## ALN – Allantoinase, Arabidopsis thaliana [Q94AP0]

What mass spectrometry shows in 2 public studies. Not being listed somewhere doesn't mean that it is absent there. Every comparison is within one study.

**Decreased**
leaves of mature rosette of Arabidopsis thaliana; ciaf1-1 mutant vs wild type Col-0: 1.4× (n=2)
whole seedlings of Arabidopsis thaliana Col-0 grown 3 days in the dark; 72 h white light vs 0 h (etiolated): 13× (n=3)
whole seedlings of Arabidopsis thaliana Col-0 grown 3 days in the dark; 96 h white light vs 0 h (etiolated): 13× (n=3)